== Compounds captured on XAD16 resin from anaerobic Cutibacterium acnes and Staphylococcus aureus cocultures in BHI broth ==

Cutibacterium acnes and Staphylococcus aureus, two bacteria that share human skin, were grown together anaerobically for several days in brain heart infusion broth containing XAD16 adsorbent resin. The resin traps hydrophobic small molecules released into the medium. It was recovered, extracted with methanol and analysed by reversed-phase LC-MS/MS, and compounds were named by matching fragment spectra to reference libraries.

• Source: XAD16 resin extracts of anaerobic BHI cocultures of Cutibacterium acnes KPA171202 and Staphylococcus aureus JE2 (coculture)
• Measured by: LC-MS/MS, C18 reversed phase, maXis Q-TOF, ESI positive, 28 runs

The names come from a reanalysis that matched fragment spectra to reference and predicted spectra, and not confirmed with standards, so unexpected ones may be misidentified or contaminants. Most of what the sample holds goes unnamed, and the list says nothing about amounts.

metabolite,runs seen in
Indolelactic acid,22/28
Guanine,18/28
1-Acetyl-beta-carboline,16/28
cyclo(Tyr-Pro),10/28
Phe-C6:0,4/28

Two of the identified compounds come from tryptophan: indolelactic acid and 1-acetyl-beta-carboline. The cyclic dipeptide cyclo(Tyr-Pro) is a diketopiperazine that many bacteria make. Rich broth components can also bind the resin, so some identifications may come from the medium rather than the bacteria.